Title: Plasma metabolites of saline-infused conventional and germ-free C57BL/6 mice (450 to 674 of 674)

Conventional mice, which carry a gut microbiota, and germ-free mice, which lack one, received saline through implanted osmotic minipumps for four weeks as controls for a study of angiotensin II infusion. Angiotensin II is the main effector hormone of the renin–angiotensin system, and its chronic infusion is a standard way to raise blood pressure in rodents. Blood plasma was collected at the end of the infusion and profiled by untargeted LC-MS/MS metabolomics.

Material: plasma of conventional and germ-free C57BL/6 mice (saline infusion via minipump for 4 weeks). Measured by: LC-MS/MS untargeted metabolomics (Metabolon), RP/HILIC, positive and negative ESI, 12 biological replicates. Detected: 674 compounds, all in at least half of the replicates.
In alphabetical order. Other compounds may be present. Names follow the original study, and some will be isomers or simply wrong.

N-Acetylmethionine
N-Acetylmethionine sulfoxide
N-Acetylneuraminic acid
N-Acetylphenylalanine
N-Acetylputrescine
N-Acetylpyrraline
N-Acetylserine
N-Acetyltaurine
N-Acetylthreonine
N-Acetyltryptophan
N-Acetyltyrosine
N-Acetylvaline
N-alpha-Acetylornithine
N-delta-Acetylornithine
N-Formylanthranilic acid
N-Formylmethionine
N-Formylphenylalanine; found in 9 of 12
N-Glycolylneuraminic acid
N-Linoleoyltaurine
N-Methylproline
N-Monomethylarginine
N-Octanoylglycine
N-Oleoyltaurine
N-Palmitoylglycine
N-Palmitoyltaurine; found in 9 of 12
N-Stearoyltaurine; found in 9 of 12
N1-Acetylspermidine or N8-Acetylspermidine
N1-Methyl-2-pyridone-5-carboxamide
N1-Methyl-4-pyridone-3-carboxamide
N2,N2-Dimethylguanosine
N2,N5-Diacetylornithine
N2,N6-Diacetyllysine
N2-Acetyllysine
N6,N6,N6-Trimethyllysine
N6-Acetyllysine
N6-Carbamoylthreonyladenosine
N6-Carboxymethyllysine
N6-Succinyladenosine; found in 10 of 12
Nicotinamide
Nicotinamide N-oxide
Nicotinic acid riboside; found in 7 of 12
Nonadecanoic acid
o-Cresol sulfate; found in 6 of 12
O-Sulfotyrosine
Octadecadienedioic acid
Octadecenedioic acid
Oleic acid or Vaccenic acid
Ophthalmic acid
Ornithine
Orotic acid
Orotidine
Oxalic acid
p-Cresol sulfate; found in 11 of 12
Palmitic acid
Palmitoleic acid
Palmitoylcholine; found in 9 of 12
Pantothenic acid
PC 14:0/16:0
PC 14:0/20:4
PC 16:0/16:0
PC 16:0/16:1
PC 16:0/18:0
PC 16:0/18:1
PC 16:0/18:2
PC 16:0/18:3
PC 16:0/20:4
PC 16:0/22:6
PC 16:1/18:2
PC 16:1/18:3
PC 18:0/18:1
PC 18:0/18:2
PC 18:0/20:4
PC 18:0/22:6
PC 18:1/22:6
PC 18:2/18:2
PC 18:2/18:3
PC 18:2/20:4
PC P-16:0/16:0
PC P-16:0/18:1
PC P-16:0/18:2
PE 16:0/18:1
PE 16:0/18:2
PE 16:0/20:4
PE 16:0/22:6
PE 18:0/18:1
PE 18:0/18:2
PE 18:0/20:4
PE 18:0/22:6
PE 18:1/18:2
PE 18:1/22:6
PE 18:2_18:2; found in 11 of 12
PE P-16:0/18:1
PE P-16:0/18:2
PE P-16:0/20:4
PE P-18:0/18:1
PE P-18:0/18:2
PE P-18:0/20:4
Pentadecanoic acid
Phenol sulfate
Phenylacetylglycine
Phenylalanine
Phenyllactic acid
Phenylpyruvic acid
Phosphate
Phosphocholine
Phosphocreatine
Phosphoenolpyruvic acid
Phosphoethanolamine
PI 16:0/18:1
PI 16:0/18:2
PI 16:0/20:4
PI 18:0/18:2
PI 18:0/20:4
PI 18:1/20:4
Picolinic acid
Pimelic acid
Pimeloylcarnitine or 3-Methyladipoylcarnitine; found in 9 of 12
Pipecolic acid
Proline
Prolylglycine
Prolylhydroxyproline
Propionylglycine
Pseudouridine
Putrescine
Pyridoxal
Pyroglutamic acid
Pyroglutamine
Pyrraline
Pyruvic acid
Quinic acid; found in 11 of 12
Quinolinic acid; found in 11 of 12
Retinal; found in 7 of 12
Retinol
Ribitol
Ribonic acid
Ribose
Ribulonic acid or Xylulonic acid
S-Adenosylhomocysteine; found in 11 of 12
S-Methylcysteine; found in 9 of 12
S-Methylcysteine sulfoxide; found in 8 of 12
S-Methylglutathione; found in 7 of 12
S-Sulfocysteine
Salicylic acid; found in 8 of 12
Salicyluric acid
Sarcosine; found in 10 of 12
Sebacic acid
Serine
Serotonin
SM 18:0;O2/16:0
SM 18:0;O2/22:0
SM 18:1;O2/14:0 or SM 16:1;O2/16:0
SM 18:1;O2/18:0
SM 18:1;O2/18:1 or SM 18:2;O2/18:0
SM 18:1;O2/22:0
SM 18:1;O2/22:1 or SM 18:2;O2/22:0 or SM 16:1;O2/24:1
SM 18:1;O2/23:0
SM 18:1;O2/24:0
SM 18:1;O2/24:1 or SM 18:2;O2/24:0
SM 18:2;O2/16:0 or SM 18:1;O2/16:1
SM 18:2;O2/18:1
SM 18:2;O2/23:1
SM 18:2;O2/24:2
SM 31:1;O2; found in 9 of 12
SM 32:2;O2
SM 33:1;O2
SM 33:2;O2; found in 8 of 12
SM 34:1;O2
SM 35:1;O2
SM 36:0;O2
SM 37:1;O2
SM 38:1;O2
SM 38:2;O2
SM 39:1;O2
SM 39:2;O2
SM 40:3;O2
SM 41:2;O2
SM 42:3;O2
SM 43:1;O2
Spermidine; found in 9 of 12
Sphingadienine; found in 8 of 12
Sphinganine
Sphinganine 1-phosphate
Sphingosine
Sphingosine 1-phosphate
Stachydrine
Stearidonic acid
Suberic acid
Succinic acid
Succinylcarnitine; found in 9 of 12
Sulfate
Tartronic acid
Taurine
Tauro-alpha-muricholic acid
Taurochenodeoxycholic acid
Taurocholic acid
Tauromuricholic acid
Tauroursodeoxycholic acid
Tetradecanedioic acid
Thiamine
Thioproline
Threonic acid
Threonine
Thymidine
Thymine; found in 9 of 12
Thyroxine
Tiglylglycine
Tricarballylic acid
Trigonelline
Trimethylamine N-oxide
Tryptophan
Tyrosine
UMP; found in 7 of 12
Undecanedioic acid
Uracil
Urea
Uric acid
Uridine
Urocanic acid
Ursodeoxycholic acid; found in 7 of 12
Valerylglycine
Valine
Xanthine; found in 9 of 12
Xanthosine
Xanthurenic acid
Xylose; found in 10 of 12